Arg2 (Arginase-2, mitochondrial) in Rattus norvegicus [O08701]

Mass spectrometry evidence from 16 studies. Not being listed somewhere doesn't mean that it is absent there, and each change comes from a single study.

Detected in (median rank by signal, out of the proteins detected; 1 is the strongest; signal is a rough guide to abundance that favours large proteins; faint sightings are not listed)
* kidney tubules; rank 1400 of 5900 (1 study)
* glomerulus; rank 1600 of 6200 (1 study)
* kidney; rank 1700 of 5100 (5 studies, 920 to 3200)
* ovary; rank 1400 of 2400 (1 study)
* heart primordium; rank 2500 of 7200 (1 study)
* RCS cells; rank 2100 of 3400 (1 study)
* cortical neurons; rank 2800 of 4700 (1 study)
* testis; rank 2700 of 4200 (2 studies, 1700 to 3600)
* cerebellar white matter; rank 3200 of 4900 (1 study)
* spinal cord; rank 3600 of 6000 (2 studies, 2900 to 4300)
* neurointermediate lobe of pituitary; rank 4200 of 7300 (2 studies, 3200 to 5100)

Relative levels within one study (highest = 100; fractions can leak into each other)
* kidney 100, liver 19
* kidney 100, skeletal muscle 21, testis 18

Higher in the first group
* bile acid diet (1% w/w, 10 days) vs control diet, in colonic epithelial cells isolated from male Wistar Munich rats: 1.3x (n=5)

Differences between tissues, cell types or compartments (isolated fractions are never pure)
* lung vs kidney, in Rattus norvegicus: quantified only in kidney (n=4)
* leg muscle vs kidney, in Rattus norvegicus: 4.2x lower (n=4)
* testis vs kidney, in Rattus norvegicus: 5.5x lower (n=4)